**Salmo salar RS11 (40S ribosomal protein S11) [Q9DF27]**

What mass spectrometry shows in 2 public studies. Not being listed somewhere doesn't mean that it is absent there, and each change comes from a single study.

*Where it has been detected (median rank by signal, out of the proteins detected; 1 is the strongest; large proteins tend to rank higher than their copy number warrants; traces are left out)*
pituitary gland; no. 230 of 9400 (1 study)
skin mucus; no. 200 of 860 (1 study)
telencephalon; no. 800 of 9700 (1 study)
optic tectum; no. 1800 of 9400 (1 study)
medulla oblongata; no. 1900 of 9100 (1 study)
cerebellum; no. 2700 of 9300 (1 study)